Title: MECP2 proximity labelling (BioID) in cultured mouse cortical neurons compared with a luciferase-BioID control

MECP2 is a nuclear protein that binds methylated DNA. It is abundant in neurons and is the gene mutated in Rett syndrome. A MECP2 fusion to a promiscuous biotin ligase was expressed in cultured mouse cortical neurons, and biotinylated neighbours were captured with streptavidin. The captures were compared by TMT mass spectrometry with those from a luciferase-biotin ligase control, which is not confined to the nucleus.

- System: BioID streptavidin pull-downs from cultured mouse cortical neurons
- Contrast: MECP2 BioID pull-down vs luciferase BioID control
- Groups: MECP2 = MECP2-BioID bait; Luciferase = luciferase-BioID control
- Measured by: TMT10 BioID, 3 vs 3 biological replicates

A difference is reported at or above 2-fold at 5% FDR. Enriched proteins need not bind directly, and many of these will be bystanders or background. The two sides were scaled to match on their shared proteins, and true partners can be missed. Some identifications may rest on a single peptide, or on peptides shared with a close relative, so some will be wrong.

Of 1210 proteins compared, 255 were enriched.

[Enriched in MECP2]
- Nol4 Nucleolar protein 4 [P60954]	17x, q=8e-06
- Mecp2 Methyl-CpG-binding protein 2 [Q9Z2D6]	9.8x, q=0.0002
- H1-4 Histone H1.4 [P43274]	8.6x, q=0.0004
- Zfr Zinc finger RNA-binding protein [O88532]	8.3x, q=0.0007
- Erh Enhancer of rudimentary homolog [P84089]	8.3x, q=0.0002
- Ehmt1 Histone-lysine N-methyltransferase EHMT1 [Q5DW34]	8.1x, q=0.0007
- Zfp62 Zinc finger protein 62 [Q8C827]	7.7x, q=1e-05
- Tcf20 Transcription factor 20 [Q9EPQ8]	7.6x, q=0.0002
- H1-2 Histone H1.2 [P15864]	7.5x, q=0.0002
- H1-3 Histone H1.3 [P43277]	7.2x, q=0.0004
- Kpna3 Importin subunit alpha-4 [O35344]	7.2x, q=0.0002
- Rpl37 Large ribosomal subunit protein eL37 [Q9D823]	6.7x, q=0.0004
- Nucks1 Nuclear ubiquitous casein and cyclin-dependent kinase substrate 1 [Q80XU3]	6.6x, q=0.0003
- Rpl6 Large ribosomal subunit protein eL6 [P47911]	6.4x, q=0.0004
- Npm1 Nucleophosmin [Q61937]	6.3x, q=0.0004
- Ctr9 RNA polymerase-associated protein CTR9 homolog [Q62018]	6x, q=0.0007
- Glyr1 Cytokine-like nuclear factor N-PAC [Q922P9]	5.9x, q=7e-05
- Ncl Nucleolin [P09405]	5.8x, q=0.0004
- Rpl3 Large ribosomal subunit protein uL3 [P27659]	5.7x, q=0.0004
- Rpl4 Large ribosomal subunit protein uL4 [Q9D8E6]	5.7x, q=0.0004
- Q9CWU4 UPF0690 protein C1orf52 homolog	5.7x, q=0.0005
- Rpl34 Large ribosomal subunit protein eL34 [Q9D1R9]	5.7x, q=0.0004
- Rpl26 Large ribosomal subunit protein uL24 [P61255]	5.5x, q=0.0005
- H4c1 Histone H4 [P62806]	5.5x, q=0.0004
- Rps26 Small ribosomal subunit protein eS26 [P62855]	5.3x, q=0.0008
- Hdac2 Histone deacetylase 2 [P70288]	5.3x, q=0.0002
- Hmg20a High mobility group protein 20A [Q9DC33]	5.2x, q=0.0003
- Rps8 Small ribosomal subunit protein eS8 [P62242]	5.2x, q=0.0005
- Hist1h2bp Histone H2B type 1-P [Q8CGP2]	5.2x, q=0.0003
- H1-5 Histone H1.5 [P43276]	5.1x, q=0.0006
- Rpl28 Large ribosomal subunit protein eL28 [P41105]	5.1x, q=0.0005
- H1-1 Histone H1.1 [P43275]	5.1x, q=0.0007
- H2az1 Histone H2A.Z [P0C0S6]	5x, q=0.0004
- Rpl35a Large ribosomal subunit protein eL33 [O55142]	5x, q=0.0005
- Rpl29 Large ribosomal subunit protein eL29 [P47915]	5x, q=0.0006
- H2ax Histone H2AX [P27661]	5x, q=0.0004
- Psip1 PC4 and SFRS1-interacting protein [Q99JF8]	4.9x, q=0.0003
- Rpl8 Large ribosomal subunit protein uL2 [P62918]	4.7x, q=0.0006
- Rpl27a Large ribosomal subunit protein uL15 [P14115]	4.6x, q=0.0007
- H3c1 Histone H3.1 [P68433]	4.6x, q=0.0004
- Smchd1 Structural maintenance of chromosomes flexible hinge domain-containing protein 1 [Q6P5D8]	4.5x, q=7e-05
- Tfip11 Tuftelin-interacting protein 11 [Q9ERA6]	4.4x, q=0.0005
- Taf9b Transcription initiation factor TFIID subunit 9B [Q6NZA9]	4.4x, q=0.0003
- Rpl14 Large ribosomal subunit protein eL14 [Q9CR57]	4.4x, q=0.0004
- Atrx Transcriptional regulator ATRX [Q61687]	4.2x, q=0.0002
- Cbx3 Chromobox protein homolog 3 [P23198]	4.2x, q=0.0003
- Rpl30 Large ribosomal subunit protein eL30 [P62889]	4.2x, q=0.0008
- Rbbp7 Histone-binding protein RBBP7 [Q60973]	4.2x, q=0.0003
- Ik Protein Red [Q9Z1M8]	4.1x, q=0.0003
- Tceal5 Transcription elongation factor A protein-like 5 [Q8CCT4]	4x, q=0.0004
- Mbd3 Methyl-CpG-binding domain protein 3 [Q9Z2D8]	4x, q=0.0003
- Snrpd3 Small nuclear ribonucleoprotein Sm D3 [P62320]	4x, q=0.001
- Gtf2e1 General transcription factor IIE subunit 1 [Q9D0D5]	4x, q=0.0003
- Fau Ubiquitin-like FUBI-ribosomal protein eS30 fusion protein [P62862]	4x, q=0.0005
- Rpl7 Large ribosomal subunit protein uL30 [P14148]	4x, q=0.0007
- H1-0 Histone H1.0 [P10922]	3.9x, q=0.0006
- Hdgfl3 Hepatoma-derived growth factor-related protein 3 [Q9JMG7]	3.8x, q=0.0005
- Rpl15 Large ribosomal subunit protein eL15 [Q9CZM2]	3.8x, q=0.0007
- Champ1 Chromosome alignment-maintaining phosphoprotein 1 [Q8K327]	3.8x, q=0.0002
- Ssb Lupus La protein homolog [P32067]	3.8x, q=0.0004
- Rpl10a Large ribosomal subunit protein uL1 [P53026]	3.7x, q=0.001
- Mta1 Metastasis-associated protein MTA1 [Q8K4B0]	3.7x, q=0.0003
- Trim28 Transcription intermediary factor 1-beta [Q62318]	3.7x, q=0.0003
- Nolc1 Nucleolar and coiled-body phosphoprotein 1 [E9Q5C9]	3.7x, q=0.0005
- Smarca2 SWI/SNF-related matrix-associated actin-dependent regulator of chromatin subfamily A member 2 [Q6DIC0]	3.6x, q=0.0003
- Nat10 RNA cytidine acetyltransferase [Q8K224]	3.6x, q=0.0002
- Hp1bp3 Heterochromatin protein 1-binding protein 3 [Q3TEA8]	3.6x, q=0.0004
- Fam169a Soluble lamin-associated protein of 75 kDa [Q5XG69]	3.6x, q=0.0009
- Rps6 Small ribosomal subunit protein eS6 [P62754]	3.6x, q=0.0008
- Pcnp PEST proteolytic signal-containing nuclear protein [Q6P8I4]	3.6x, q=0.0003
- Rpl23a Large ribosomal subunit protein uL23 [P62751]	3.6x, q=0.0007
- Ptms Parathymosin [Q9D0J8]	3.6x, q=0.0006
- Hmgb1 High mobility group protein B1 [P63158]	3.6x, q=0.0008
- Rpl27 Large ribosomal subunit protein eL27 [P61358]	3.5x, q=0.0007
- Tcof1 Treacle protein [O08784]	3.5x, q=0.0005
- Rpl21 Large ribosomal subunit protein eL21 [O09167]	3.5x, q=0.0009
- Smap Small acidic protein [Q9R0P4]	3.5x, q=0.0004
- Hnrnpab Heterogeneous nuclear ribonucleoprotein A/B [Q99020]	3.4x, q=0.0002
- Pgam5 Serine/threonine-protein phosphatase PGAM5, mitochondrial [Q8BX10]	3.4x, q=0.001
- Fosl2 Fos-related antigen 2 [P47930]	3.4x, q=0.0008
- Rpl18a Large ribosomal subunit protein eL20 [P62717]	3.4x, q=0.0008
- Snrpn Small nuclear ribonucleoprotein-associated protein N [P63163]	3.4x, q=0.0008
- Rps16 Small ribosomal subunit protein uS9 [P14131]	3.4x, q=0.001
- Hdgfl2 Hepatoma-derived growth factor-related protein 2 [Q3UMU9]	3.3x, q=0.0004
- H2bc21 Histone H2B type 2-E [Q64524]	3.3x, q=0.0003
- U2af1 Splicing factor U2AF 35 kDa subunit [Q9D883]	3.3x, q=0.0007
- Rpl36a Large ribosomal subunit protein eL42 [P83882]	3.3x, q=0.001
- Ncor1 Nuclear receptor corepressor 1 [Q60974]	3.3x, q=0.0006
- Luc7l3 Luc7-like protein 3 [Q5SUF2]	3.3x, q=0.001
- Dcun1d4 DCN1-like protein 4 [Q8CCA0]	3.3x, q=8e-05
- Atxn1 Ataxin-1 [P54254]	3.2x, q=0.0004
- Iws1 Protein IWS1 homolog [Q8C1D8]	3.2x, q=0.002
- Foxk2 Forkhead box protein K2 [Q3UCQ1]	3.2x, q=0.0004
- Srrm1 Serine/arginine repetitive matrix protein 1 [Q52KI8]	3.2x, q=0.001
- Rpl13 Large ribosomal subunit protein eL13 [P47963]	3.2x, q=0.001
- Rpl32 Large ribosomal subunit protein eL32 [P62911]	3.2x, q=0.0008
- Pogz Pogo transposable element with ZNF domain [Q8BZH4]	3.2x, q=0.0004
- Bcl7a B-cell CLL/lymphoma 7 protein family member A [Q9CXE2]	3.2x, q=0.0003
- Rpl5 Large ribosomal subunit protein uL18 [P47962]	3.2x, q=0.0007
- Rpl31 Large ribosomal subunit protein eL31 [P62900]	3.2x, q=0.001
- Adnp Activity-dependent neuroprotector homeobox protein [Q9Z103]	3.1x, q=0.0003
- Acin1 Apoptotic chromatin condensation inducer in the nucleus [Q9JIX8]	3.1x, q=0.001
- Mrps22 Small ribosomal subunit protein mS22 [Q9CXW2]	3.1x, q=0.0008
- Ints12 Integrator complex subunit 12 [Q9D168]	3.1x, q=0.0002
- Phf21a PHD finger protein 21A [Q6ZPK0]	3.1x, q=0.0002
- Chd4 Chromodomain-helicase-DNA-binding protein 4 [Q6PDQ2]	3.1x, q=0.0004
- Hnrnpc Heterogeneous nuclear ribonucleoproteins C1/C2 [Q9Z204]	3.1x, q=0.0007
- Ranbp3 Ran-binding protein 3 [Q9CT10]	3x, q=0.0005
- Rps23 Small ribosomal subunit protein uS12 [P62267]	3x, q=0.0009
- Ccar1 Cell division cycle and apoptosis regulator protein 1 [Q8CH18]	3x, q=0.001
- Rps10 Small ribosomal subunit protein eS10 [P63325]	3x, q=0.0007
- Rps25 Small ribosomal subunit protein eS25 [P62852]	3x, q=0.002
- Rpl7a Large ribosomal subunit protein eL8 [P12970]	3x, q=0.0009
- Top2b DNA topoisomerase 2-beta [Q64511]	3x, q=0.0005
- Cbx5 Chromobox protein homolog 5 [Q61686]	3x, q=0.0004
- Med1 Mediator of RNA polymerase II transcription subunit 1 [Q925J9]	2.9x, q=0.0004
- Rps24 Small ribosomal subunit protein eS24 [P62849]	2.9x, q=0.001
- Macroh2a2 Core histone macro-H2A.2 [Q8CCK0]	2.9x, q=0.0005
- Rpl13a Large ribosomal subunit protein uL13 [P19253]	2.9x, q=0.0008
- Znf512 Zinc finger protein 512 [Q69Z99]	2.9x, q=0.0002
- Cfdp1 Craniofacial development protein 1 [O88271]	2.9x, q=0.0007
- Nasp Nuclear autoantigenic sperm protein [Q99MD9]	2.9x, q=0.0006
- Rpl18 Large ribosomal subunit protein eL18 [P35980]	2.9x, q=0.0009
- Sap130 Histone deacetylase complex subunit SAP130 [Q8BIH0]	2.9x, q=0.001
- Paf1 RNA polymerase II-associated factor 1 homolog [Q8K2T8]	2.8x, q=0.001
- Zranb2 Zinc finger Ran-binding domain-containing protein 2 [Q9R020]	2.8x, q=0.001
- Safb Scaffold attachment factor B1 [D3YXK2]	2.8x, q=0.001
- Jund Transcription factor JunD [P15066]	2.8x, q=0.001
- Rpl24 Large ribosomal subunit protein eL24 [Q8BP67]	2.8x, q=0.001
- Fxr1 RNA-binding protein FXR1 [Q61584]	2.8x, q=0.001
- Mrps34 Small ribosomal subunit protein mS34 [Q9JIK9]	2.8x, q=0.004
- Terf2ip Telomeric repeat-binding factor 2-interacting protein 1 [Q91VL8]	2.8x, q=0.0009
- Gtf2b Transcription initiation factor IIB [P62915]	2.8x, q=0.001
- Znf280d Zinc finger protein 280D [Q68FE8]	2.8x, q=0.0006
- Csnk2b Casein kinase II subunit beta [P67871]	2.7x, q=0.001
- Tbl1x F-box-like/WD repeat-containing protein TBL1X [Q9QXE7]	2.7x, q=0.001
- Znf536 Zinc finger protein 536 [Q8K083]	2.7x, q=0.0004
- Ruvbl1 RuvB-like 1 [P60122]	2.7x, q=0.0006
- Prpf40b Pre-mRNA-processing factor 40 homolog B [Q80W14]	2.7x, q=0.0009
- Wrnip1 ATPase WRNIP1 [Q91XU0]	2.7x, q=0.0008
- Gatad2a Transcriptional repressor p66 alpha [Q8CHY6]	2.7x, q=0.0007
- Smarca5 SWI/SNF-related matrix-associated actin-dependent regulator of chromatin subfamily A member 5 [Q91ZW3]	2.7x, q=0.0006
- Taf10 Transcription initiation factor TFIID subunit 10 [Q8K0H5]	2.7x, q=0.0004
- Wbp4 WW domain-binding protein 4 [Q61048]	2.7x, q=0.0008
- Fmr1 Fragile X messenger ribonucleoprotein 1 [P35922]	2.7x, q=0.001
- Top1 DNA topoisomerase 1 [Q04750]	2.6x, q=0.001
- Dnmt3a DNA (cytosine-5)-methyltransferase 3A [O88508]	2.6x, q=0.0003
- Smarca4 SWI/SNF-related matrix-associated actin-dependent regulator of chromatin subfamily A member 4 [Q3TKT4]	2.6x, q=0.0005
- Pnn Pinin [O35691]	2.6x, q=0.001
- Smarcc1 SWI/SNF complex subunit SMARCC1 [P97496]	2.6x, q=0.0003
- Supt7l STAGA complex 65 subunit gamma [Q9CZV5]	2.6x, q=0.0003
- Sfpq Splicing factor, proline- and glutamine-rich [Q8VIJ6]	2.6x, q=0.001
- Sncb Beta-synuclein [Q91ZZ3]	2.6x, q=0.007
- Hnrnpa2b1 Heterogeneous nuclear ribonucleoproteins A2/B1 [O88569]	2.6x, q=0.001
- Bclaf1 Bcl-2-associated transcription factor 1 [Q8K019]	2.6x, q=0.003
- Scaf1 Splicing factor, arginine/serine-rich 19 [Q5U4C3]	2.6x, q=0.006
- Gtf2i General transcription factor II-I [Q9ESZ8]	2.6x, q=0.0005
- Utp14a U3 small nucleolar RNA-associated protein 14 homolog A [Q640M1]	2.6x, q=0.002
- Mef2d Myocyte-specific enhancer factor 2D [Q63943]	2.6x, q=0.0007
- Parn Poly(A)-specific ribonuclease PARN [Q8VDG3]	2.6x, q=0.0003
- U2surp U2 snRNP-associated SURP motif-containing protein [Q6NV83]	2.6x, q=0.001
- Chd5 Chromodomain-helicase-DNA-binding protein 5 [A2A8L1]	2.5x, q=0.0005
- Smarcc2 SWI/SNF complex subunit SMARCC2 [Q6PDG5]	2.5x, q=0.0007
- Prpf40a Pre-mRNA-processing factor 40 homolog A [Q9R1C7]	2.5x, q=0.004
- Psme3ip1 PSME3-interacting protein [Q91WE2]	2.5x, q=0.001
- Rbmxl1 RNA binding motif protein, X-linked-like-1 [Q91VM5]	2.5x, q=0.002
- Znf638 Zinc finger protein 638 [Q61464]	2.5x, q=0.001
- Zhx3 Zinc fingers and homeoboxes protein 3 [Q8C0Q2]	2.5x, q=0.0009
- Taf6 Transcription initiation factor TFIID subunit 6 [Q62311]	2.5x, q=0.0003
- Gpkow G-patch domain and KOW motifs-containing protein [Q56A08]	2.5x, q=0.0004
- Hnrnpl Heterogeneous nuclear ribonucleoprotein L [Q8R081]	2.5x, q=0.0008
- Ncor2 Nuclear receptor corepressor 2 [Q9WU42]	2.5x, q=0.0008
- Htatsf1 17S U2 SnRNP complex component HTATSF1 [Q8BGC0]	2.5x, q=0.002
- Luc7l Putative RNA-binding protein Luc7-like 1 [Q9CYI4]	2.5x, q=0.001
- Csnk2a1 Casein kinase II subunit alpha [Q60737]	2.5x, q=0.001
- Gnl3 Guanine nucleotide-binding protein-like 3 [Q8CI11]	2.5x, q=0.01
- Macroh2a1 Core histone macro-H2A.1 [Q9QZQ8]	2.4x, q=0.001
- Sap18 Histone deacetylase complex subunit SAP18 [O55128]	2.4x, q=0.002
- Ybx1 Y-box-binding protein 1 [P62960]	2.4x, q=0.0006
- Rps18 Small ribosomal subunit protein uS13 [P62270]	2.4x, q=0.002
- Phf14 PHD finger protein 14 [Q9D4H9]	2.4x, q=0.0007
- Set Protein SET [Q9EQU5]	2.4x, q=0.002
- Taf6l TAF6-like RNA polymerase II p300/CBP-associated factor-associated factor 65 kDa subunit 6L [Q8R2K4]	2.4x, q=0.0003
- Sin3a Paired amphipathic helix protein Sin3a [Q60520]	2.4x, q=0.0008
- Gatad2b Transcriptional repressor p66-beta [Q8VHR5]	2.4x, q=0.0008
- Smc3 Structural maintenance of chromosomes protein 3 [Q9CW03]	2.4x, q=0.002
- Ercc5 DNA excision repair protein ERCC-5 [P35689]	2.4x, q=0.0004
- Purg Purine-rich element-binding protein gamma [Q8R4E6]	2.4x, q=0.003
- Fxr2 RNA-binding protein FXR2 [Q9WVR4]	2.3x, q=0.003
- Zmym4 Zinc finger MYM-type protein 4 [A2A791]	2.3x, q=0.0003
- Yeats4 YEATS domain-containing protein 4 [Q9CR11]	2.3x, q=0.0007
- Rps3 Small ribosomal subunit protein uS3 [P62908]	2.3x, q=0.003
- Rcor3 REST corepressor 3 [Q6PGA0]	2.3x, q=0.0006
- Nfix Nuclear factor 1 X-type [P70257]	2.3x, q=0.0006
- Pold3 DNA polymerase delta subunit 3 [Q9EQ28]	2.3x, q=0.0004
- Mepce 7SK snRNA methylphosphate capping enzyme [Q8K3A9]	2.3x, q=0.001
- Myt1l Myelin transcription factor 1-like protein [P97500]	2.3x, q=0.0004
- Dmap1 DNA methyltransferase 1-associated protein 1 [Q9JI44]	2.3x, q=0.0006
- Tp53bp1 TP53-binding protein 1 [P70399]	2.3x, q=0.0008
- Actl6b Actin-like protein 6B [Q99MR0]	2.3x, q=0.0007
- Rps15 Small ribosomal subunit protein uS19 [P62843]	2.3x, q=0.0007
- RTRAF RNA transcription, translation and transport factor protein [Q9CQE8]	2.3x, q=0.0005
- Nup50 Nuclear pore complex protein Nup50 [Q9JIH2]	2.3x, q=0.0006
- Hnrnpu Heterogeneous nuclear ribonucleoprotein U [Q8VEK3]	2.3x, q=0.0007
- Eif5b Eukaryotic translation initiation factor 5B [Q05D44]	2.3x, q=0.001
- Kdm1a Lysine-specific histone demethylase 1A [Q6ZQ88]	2.3x, q=0.0003
- Csnk2a2 Casein kinase II subunit alpha' [O54833]	2.3x, q=0.001
- Psme3 Proteasome activator complex subunit 3 [P61290]	2.3x, q=0.0008
- Hcfc1 Host cell factor 1 [Q61191]	2.3x, q=0.0009
- Leo1 RNA polymerase-associated protein LEO1 [Q5XJE5]	2.3x, q=0.04
- Gtf2f1 General transcription factor IIF subunit 1 [Q3THK3]	2.2x, q=0.001
- Mtrex Exosome RNA helicase MTR4 [Q9CZU3]	2.2x, q=0.0005
- Stt3a Dolichyl-diphosphooligosaccharide--protein glycosyltransferase subunit STT3A [P46978]	2.2x, q=0.0002
- Thrap3 Thyroid hormone receptor-associated protein 3 [Q569Z6]	2.2x, q=0.002
- Usp29 Ubiquitin carboxyl-terminal hydrolase 29 [Q9ES63]	2.2x, q=0.0009
- Sart3 Spliceosome associated factor 3, U4/U6 recycling protein [Q9JLI8]	2.2x, q=0.001
- Wapl Wings apart-like protein homolog [Q65Z40]	2.2x, q=0.0006
- Dhx9 ATP-dependent RNA helicase A [O70133]	2.2x, q=0.002
- Ppm1g Protein phosphatase 1G [Q61074]	2.2x, q=0.001
- Rpl37a Large ribosomal subunit protein eL43 [P61514]	2.2x, q=0.002
- Ehmt2 Histone-lysine N-methyltransferase EHMT2 [Q9Z148]	2.2x, q=0.001
- Srsf4 Serine/arginine-rich splicing factor 4 [Q8VE97]	2.2x, q=0.0007
- Sub1 Activated RNA polymerase II transcriptional coactivator p15 [P11031]	2.2x, q=0.0009
- Puf60 Poly(U)-binding-splicing factor PUF60 [Q3UEB3]	2.2x, q=0.002
- Hnrnpa1 Heterogeneous nuclear ribonucleoprotein A1 [P49312]	2.1x, q=0.0005
- Snrpd2 Small nuclear ribonucleoprotein Sm D2 [P62317]	2.1x, q=0.001
- Ilf2 Interleukin enhancer-binding factor 2 [Q9CXY6]	2.1x, q=0.0006
- Sbno1 Protein strawberry notch homolog 1 [Q689Z5]	2.1x, q=0.005
- Dhx15 ATP-dependent RNA helicase DHX15 [O35286]	2.1x, q=0.002
- Rps19 Small ribosomal subunit protein eS19 [Q9CZX8]	2.1x, q=0.002
- Zbtb20 Zinc finger and BTB domain-containing protein 20 [Q8K0L9]	2.1x, q=0.01
- Usp7 Ubiquitin carboxyl-terminal hydrolase 7 [Q6A4J8]	2.1x, q=0.0005
- Mta2 Metastasis-associated protein MTA2 [Q9R190]	2.1x, q=0.001
- Zc3h18 Zinc finger CCCH domain-containing protein 18 [Q0P678]	2.1x, q=0.003
- Arglu1 Arginine and glutamate-rich protein 1 [Q3UL36]	2.1x, q=0.002
- Rpl35 Large ribosomal subunit protein uL29 [Q6ZWV7]	2.1x, q=0.0009
- U2af2 Splicing factor U2AF 65 kDa subunit [P26369]	2.1x, q=0.001
- Rplp0 Large ribosomal subunit protein uL10 [P14869]	2.1x, q=0.006
- Arid1a AT-rich interactive domain-containing protein 1A [A2BH40]	2.1x, q=0.01
- Gtf2f2 General transcription factor IIF subunit 2 [Q8R0A0]	2.1x, q=0.001
- Tasor Protein TASOR [Q69ZR9]	2.1x, q=0.001
- Ciapin1 Anamorsin [Q8WTY4]	2.1x, q=0.01
- Syncrip Heterogeneous nuclear ribonucleoprotein Q [Q7TMK9]	2.1x, q=0.002
- Rbbp4 Histone-binding protein RBBP4 [Q60972]	2.1x, q=0.0009
- Srpk2 SRSF protein kinase 2 [O54781]	2.1x, q=0.004
- Hnrnpa3 Heterogeneous nuclear ribonucleoprotein A3 [Q8BG05]	2x, q=0.0005
- Rbm17 Splicing factor 45 [Q8JZX4]	2x, q=0.001
- Safb2 Scaffold attachment factor B2 [Q80YR5]	2x, q=0.001
- Rpl12 Large ribosomal subunit protein uL11 [P35979]	2x, q=0.007
- Prkra Interferon-inducible double-stranded RNA-dependent protein kinase activator A [Q9WTX2]	2x, q=0.006
- Ruvbl2 RuvB-like 2 [Q9WTM5]	2x, q=0.002
- Rbm25 RNA-binding protein 25 [B2RY56]	2x, q=0.002
- Myef2 Myelin expression factor 2 [Q8C854]	2x, q=0.002
- Rsrc2 Arginine/serine-rich coiled-coil protein 2 [A2RTL5]	2x, q=0.004
- Pspc1 Paraspeckle component 1 [Q8R326]	2x, q=0.008

Because the bait sits on chromatin, many abundant nuclear proteins are labelled: linker histones H1, core histones and nucleolar proteins such as nucleophosmin and nucleolin. Ribosomal proteins, which are assembled in the nucleolus, are also labelled. More specific neighbours include Hdac2 and Gatad2a of the NuRD corepressor complex, Tcf20 and Ehmt1. Part of the enrichment reflects the nuclear location of the bait rather than selective binding.